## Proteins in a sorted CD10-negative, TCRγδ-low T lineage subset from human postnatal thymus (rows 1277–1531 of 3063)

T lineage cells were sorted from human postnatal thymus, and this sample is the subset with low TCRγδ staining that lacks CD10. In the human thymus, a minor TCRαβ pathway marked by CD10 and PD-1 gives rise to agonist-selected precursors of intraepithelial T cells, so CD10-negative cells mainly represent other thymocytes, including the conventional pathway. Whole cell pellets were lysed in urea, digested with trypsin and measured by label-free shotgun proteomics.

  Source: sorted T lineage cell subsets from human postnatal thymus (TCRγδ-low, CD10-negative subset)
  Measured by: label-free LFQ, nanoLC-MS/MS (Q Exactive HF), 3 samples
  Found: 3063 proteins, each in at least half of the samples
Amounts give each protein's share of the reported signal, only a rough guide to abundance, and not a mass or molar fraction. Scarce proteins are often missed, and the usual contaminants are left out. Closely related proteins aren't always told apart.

| Gene | Accession | Abundance (ppm) | Found in |
| --- | --- | --- | --- |
| CALU | O43852 | 91 | 3/3 |
| NDUFA9 | Q16795 | 91 | 3/3 |
| APIP | Q96GX9 | 91 | 3/3 |
| ZC3H4 | Q9UPT8 | 91 | 3/3 |
| IDH3B | O43837 | 91 | 3/3 |
| UCHL3 | P15374 | 91 | 3/3 |
| UBAP2L | Q14157 | 91 | 3/3 |
| PDLIM1 | O00151 | 91 | 3/3 |
| PIN1 | Q13526 | 90 | 3/3 |
| SUPT5H | O00267 | 90 | 3/3 |
| OAS2 | P29728 | 90 | 3/3 |
| UCHL5 | Q9Y5K5 | 90 | 3/3 |
| GRK2 | P25098 | 90 | 3/3 |
| HPCAL1/HPCA | P37235 | 90 | 3/3 |
| CPSF1 | Q10570 | 90 | 3/3 |
| C9orf78 | Q9NZ63 | 89 | 3/3 |
| PPM1A | P35813 | 89 | 3/3 |
| MYO18A | Q92614 | 89 | 3/3 |
| MCTS1 | Q9ULC4 | 89 | 3/3 |
| RAC1/RAC3 | P63000 | 89 | 3/3 |
| NRBP1 | Q9UHY1 | 89 | 3/3 |
| BAX | Q07812 | 89 | 3/3 |
| OSBP | P22059 | 88 | 3/3 |
| ARHGEF2 | Q92974 | 88 | 3/3 |
| SEC24C | P53992 | 88 | 3/3 |
| RIGI | O95786 | 88 | 3/3 |
| CDK11B/CDK11A | P21127 | 88 | 3/3 |
| TXNDC5 | Q8NBS9 | 88 | 3/3 |
| HACD3 | Q9P035 | 88 | 3/3 |
| SPCS2 | Q15005 | 88 | 3/3 |
| GBP1 | P32455 | 87 | 3/3 |
| CD3G | P09693 | 87 | 3/3 |
| PSMD8 | P48556 | 87 | 3/3 |
| DYNC1I2 | Q13409 | 87 | 3/3 |
| AHCYL1 | O43865 | 86 | 3/3 |
| RUFY1 | Q96T51 | 86 | 3/3 |
| PLAA | Q9Y263 | 86 | 3/3 |
| ETS1 | P14921 | 86 | 3/3 |
| CUL4B | Q13620 | 86 | 3/3 |
| GIT2 | Q14161 | 86 | 3/3 |
| NDUFV1 | P49821 | 85 | 3/3 |
| NAA15 | Q9BXJ9 | 85 | 3/3 |
| GAK | O14976 | 85 | 3/3 |
| GSTK1 | Q9Y2Q3 | 85 | 3/3 |
| ARPC5L | Q9BPX5 | 85 | 3/3 |
| CSRP1 | P21291 | 85 | 3/3 |
| DDT/DDTL | P30046 | 85 | 3/3 |
| ENOPH1 | Q9UHY7 | 84 | 3/3 |
| CCS | O14618 | 84 | 3/3 |
| S100A6 | P06703 | 84 | 3/3 |
| FN1 | P02751 | 84 | 3/3 |
| NHP2 | Q9NX24 | 84 | 3/3 |
| GCDH | Q92947 | 84 | 3/3 |
| ARL8B | Q9NVJ2 | 84 | 3/3 |
| ADSS2 | P30520 | 84 | 3/3 |
| SH3GLB2 | Q9NR46 | 84 | 3/3 |
| MAP2K2 | P36507 | 83 | 3/3 |
| HDAC2 | Q92769 | 83 | 3/3 |
| ATXN2L | Q8WWM7 | 83 | 3/3 |
| TIMM9 | Q9Y5J7 | 83 | 3/3 |
| DNPEP | Q9ULA0 | 83 | 3/3 |
| TCF7 | P36402 | 83 | 3/3 |
| PSMD14 | O00487 | 82 | 3/3 |
| NANS | Q9NR45 | 82 | 3/3 |
| PSMB7 | Q99436 | 82 | 3/3 |
| RNASEH2C | Q8TDP1 | 82 | 3/3 |
| GBE1 | Q04446 | 82 | 3/3 |
| SUPT6H | Q7KZ85 | 82 | 3/3 |
| DEFA3/DEFA1 | P59666 | 82 | 3/3 |
| PAPOLA | P51003 | 82 | 3/3 |
| EMD | P50402 | 82 | 3/3 |
| PIN4 | Q9Y237 | 82 | 3/3 |
| POLR2C | P19387 | 81 | 3/3 |
| RBM17 | Q96I25 | 81 | 3/3 |
| TRIP12 | Q14669 | 81 | 3/3 |
| WDR12 | Q9GZL7 | 81 | 3/3 |
| LNPEP | Q9UIQ6 | 81 | 3/3 |
| NMI | Q13287 | 81 | 3/3 |
| BCCIP | Q9P287 | 81 | 3/3 |
| HIP1R | O75146 | 81 | 3/3 |
| G3BP2 | Q9UN86 | 80 | 3/3 |
| PNPO | Q9NVS9 | 80 | 3/3 |
| EDC4 | Q6P2E9 | 80 | 3/3 |
| SNX6 | Q9UNH7 | 80 | 3/3 |
| SMS | P52788 | 79 | 3/3 |
| WDR82 | Q6UXN9 | 79 | 3/3 |
| POLR2H | P52434 | 79 | 3/3 |
| YLPM1 | P49750 | 79 | 3/3 |
| SYMPK | Q92797 | 79 | 3/3 |
| SOD2 | P04179 | 79 | 3/3 |
| LAMP1 | P11279 | 79 | 3/3 |
| PRPF38A | Q8NAV1 | 79 | 3/3 |
| CNPY3 | Q9BT09 | 79 | 3/3 |
| H2BC13 | Q99880 | 78 | 3/3 |
| WDR18 | Q9BV38 | 78 | 3/3 |
| TIMM13 | Q9Y5L4 | 78 | 3/3 |
| HEBP2 | Q9Y5Z4 | 78 | 3/3 |
| LARP7 | Q4G0J3 | 78 | 3/3 |
| CSTF1 | Q05048 | 78 | 3/3 |
| PPIE | Q9UNP9 | 78 | 3/3 |
| CORO1C | Q9ULV4 | 78 | 3/3 |
| GNAS | P63092 | 78 | 3/3 |
| EIF2S2 | P20042 | 78 | 3/3 |
| UBXN1 | Q04323 | 77 | 3/3 |
| RAB8A | P61006 | 77 | 3/3 |
| DDI2 | Q5TDH0 | 77 | 3/3 |
| MKI67 | P46013 | 76 | 3/3 |
| XPO5 | Q9HAV4 | 76 | 3/3 |
| PPM1B | O75688 | 76 | 3/3 |
| NUP160 | Q12769 | 76 | 3/3 |
| PTPN1 | P18031 | 76 | 3/3 |
| CUTA | O60888 | 76 | 3/3 |
| GMPR2 | Q9P2T1 | 76 | 3/3 |
| THOC5 | Q13769 | 76 | 3/3 |
| ISG15 | P05161 | 75 | 3/3 |
| TXNDC12 | O95881 | 75 | 3/3 |
| SEC23B | Q15437 | 75 | 3/3 |
| ZC3H18 | Q86VM9 | 75 | 3/3 |
| NIT2 | Q9NQR4 | 75 | 3/3 |
| ELMO2 | Q96JJ3 | 75 | 3/3 |
| OSBPL8 | Q9BZF1 | 75 | 3/3 |
| KPNA4 | O00629 | 75 | 3/3 |
| SUCLG2 | Q96I99 | 74 | 3/3 |
| SNAP23 | O00161 | 74 | 3/3 |
| ATP5MK | Q96IX5 | 74 | 3/3 |
| ATL3 | Q6DD88 | 74 | 3/3 |
| SRP68 | Q9UHB9 | 73 | 3/3 |
| PTBP3 | O95758 | 73 | 3/3 |
| ETHE1 | O95571 | 73 | 3/3 |
| PFDN1 | O60925 | 73 | 3/3 |
| UBR4 | Q5T4S7 | 73 | 3/3 |
| GSN | P06396 | 73 | 3/3 |
| RBM12 | Q9NTZ6 | 73 | 3/3 |
| MARCKSL1 | P49006 | 72 | 3/3 |
| NEDD8 | Q15843 | 72 | 3/3 |
| MAX | P61244 | 72 | 3/3 |
| NXF1 | Q9UBU9 | 72 | 3/3 |
| RFC5 | P40937 | 72 | 3/3 |
| PYM1 | Q9BRP8 | 72 | 3/3 |
| RAB2A/RAB2B | P61019 | 72 | 3/3 |
| CPSF2 | Q9P2I0 | 72 | 3/3 |
| ADAT2 | Q7Z6V5 | 72 | 3/3 |
| CWC15 | Q9P013 | 72 | 3/3 |
| WASF2 | Q9Y6W5 | 72 | 3/3 |
| STK39 | Q9UEW8 | 72 | 3/3 |
| CHAMP1 | Q96JM3 | 72 | 3/3 |
| MYG1 | Q9HB07 | 71 | 3/3 |
| CAB39 | Q9Y376 | 71 | 3/3 |
| SMNDC1 | O75940 | 71 | 3/3 |
| LSM6 | P62312 | 71 | 3/3 |
| PPP1R18 | Q6NYC8 | 71 | 3/3 |
| ARHGAP15 | Q53QZ3 | 71 | 3/3 |
| ACOT7 | O00154 | 71 | 3/3 |
| POLR2E | P19388 | 71 | 3/3 |
| PBDC1 | Q9BVG4 | 71 | 3/3 |
| PRPS2 | P11908 | 71 | 3/3 |
| NDUFAB1 | O14561 | 71 | 3/3 |
| CAST | P20810 | 71 | 3/3 |
| COPS6 | Q7L5N1 | 71 | 3/3 |
| IFI35 | P80217 | 71 | 3/3 |
| METAP2 | P50579 | 70 | 3/3 |
| KRI1 | Q8N9T8 | 70 | 3/3 |
| CRYZ | Q08257 | 70 | 3/3 |
| CDK5RAP3 | Q96JB5 | 70 | 3/3 |
| PFDN5 | Q99471 | 70 | 3/3 |
| GUK1 | Q16774 | 69 | 3/3 |
| RPS4Y1 | P22090 | 69 | 3/3 |
| POLR2I | P36954 | 69 | 3/3 |
| BZW2 | Q9Y6E2 | 69 | 3/3 |
| COX6C | P09669 | 69 | 3/3 |
| ATP6V1G1 | O75348 | 69 | 3/3 |
| UBXN7 | O94888 | 69 | 3/3 |
| ARHGAP25 | P42331 | 69 | 3/3 |
| NDUFS6 | O75380 | 69 | 3/3 |
| PPP3CA | Q08209 | 69 | 3/3 |
| WAPL | Q7Z5K2 | 69 | 3/3 |
| CYC1 | P08574 | 68 | 3/3 |
| HMGN5 | P82970 | 68 | 3/3 |
| CLTA | P09496 | 68 | 3/3 |
| EIF1AX | P47813 | 68 | 3/3 |
| SNRPG/SNRPGP15 | P62308 | 68 | 3/3 |
| GLS | O94925 | 68 | 3/3 |
| SAFB2 | Q14151 | 68 | 3/3 |
| CD7 | P09564 | 67 | 3/3 |
| PMPCB | O75439 | 67 | 3/3 |
| MFAP1 | P55081 | 67 | 3/3 |
| TBC1D10C | Q8IV04 | 67 | 3/3 |
| PFDN2 | Q9UHV9 | 67 | 3/3 |
| MICAL1 | Q8TDZ2 | 67 | 3/3 |
| ADRM1 | Q16186 | 67 | 3/3 |
| ALDH18A1 | P54886 | 67 | 3/3 |
| TIMM8A | O60220 | 66 | 3/3 |
| MTA1 | Q13330 | 66 | 3/3 |
| NAA10 | P41227 | 66 | 3/3 |
| PRRC2C | Q9Y520 | 66 | 3/3 |
| XRCC4 | Q13426 | 66 | 3/3 |
| DLAT | P10515 | 66 | 3/3 |
| DNMT3A | Q9Y6K1 | 66 | 3/3 |
| UFM1 | P61960 | 66 | 3/3 |
| GNA13 | Q14344 | 66 | 3/3 |
| CBL | P22681 | 66 | 3/3 |
| FRG1 | Q14331 | 66 | 3/3 |
| RAB10 | P61026 | 66 | 3/3 |
| TMED9 | Q9BVK6 | 66 | 3/3 |
| NAXE | Q8NCW5 | 66 | 3/3 |
| XAB2 | Q9HCS7 | 66 | 3/3 |
| IWS1 | Q96ST2 | 66 | 3/3 |
| ALDH6A1 | Q02252 | 66 | 3/3 |
| COPS3 | Q9UNS2 | 65 | 3/3 |
| SKAP1 | Q86WV1 | 65 | 3/3 |
| UBE2Z | Q9H832 | 65 | 3/3 |
| OSGEP | Q9NPF4 | 65 | 3/3 |
| PPP1R14B | Q96C90 | 65 | 3/3 |
| PPP4R3A | Q6IN85 | 65 | 3/3 |
| COPS5 | Q92905 | 65 | 3/3 |
| NUCKS1 | Q9H1E3 | 65 | 3/3 |
| GRHPR | Q9UBQ7 | 65 | 3/3 |
| HNRNPLL | Q8WVV9 | 65 | 3/3 |
| ASF1A | Q9Y294 | 65 | 3/3 |
| EML4 | Q9HC35 | 65 | 3/3 |
| PIK3CD | O00329 | 65 | 3/3 |
| PPP1R2/PPP1R2B | P41236 | 65 | 3/3 |
| CWF19L1 | Q69YN2 | 65 | 3/3 |
| NDUFA10 | O95299 | 65 | 3/3 |
| WDR44 | Q5JSH3 | 65 | 3/3 |
| LSM5 | Q9Y4Y9 | 64 | 3/3 |
| PPIL3 | Q9H2H8 | 64 | 3/3 |
| CMTR1 | Q8N1G2 | 64 | 3/3 |
| MAP2K3 | P46734 | 64 | 3/3 |
| GGCT | O75223 | 64 | 3/3 |
| LARP1 | Q6PKG0 | 64 | 3/3 |
| CHCHD2/CHCHD2P9 | Q9Y6H1 | 64 | 3/3 |
| ALDH16A1 | Q8IZ83 | 64 | 3/3 |
| TP53RK | Q96S44 | 64 | 3/3 |
| PSMF1 | Q92530 | 64 | 3/3 |
| BROX | Q5VW32 | 64 | 3/3 |
| RAB8B | Q92930 | 64 | 3/3 |
| MAOB | P27338 | 64 | 2/3 |
| POGZ | Q7Z3K3 | 64 | 3/3 |
| TMED2 | Q15363 | 64 | 3/3 |
| INTS3 | Q68E01 | 64 | 3/3 |
| SURF4 | O15260 | 63 | 3/3 |
| SSR4 | P51571 | 63 | 3/3 |
| IK | Q13123 | 63 | 3/3 |
| UTP3 | Q9NQZ2 | 63 | 3/3 |
| PITRM1 | Q5JRX3 | 63 | 3/3 |
| LHPP | Q9H008 | 63 | 3/3 |
| PYCARD | Q9ULZ3 | 63 | 3/3 |
| STOML2 | Q9UJZ1 | 63 | 3/3 |
| NUP35 | Q8NFH5 | 62 | 3/3 |
| AGO2 | Q9UKV8 | 62 | 3/3 |
| TMX3 | Q96JJ7 | 62 | 3/3 |
| HIBCH | Q6NVY1 | 62 | 3/3 |
| OGFR | Q9NZT2 | 62 | 3/3 |
| LYZ | P61626 | 62 | 3/3 |